PAM, Uncharacterized protein, Gallus gallus

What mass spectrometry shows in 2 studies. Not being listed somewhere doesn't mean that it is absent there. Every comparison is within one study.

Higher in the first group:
• day 15 vs day 1 of chondrogenic culture — chondrogenic micromass cultures from chicken embryonic limb bud chondroprogenitor cells — 2.8-fold (n=3)
• day 6 vs day 1 of chondrogenic culture — chondrogenic micromass cultures from chicken embryonic limb bud chondroprogenitor cells — 1.9-fold (n=3)

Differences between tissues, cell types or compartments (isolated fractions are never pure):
• migrasomes (collagen) vs cell body — Gallus gallus embryo cells — 1.9-fold higher (n=3)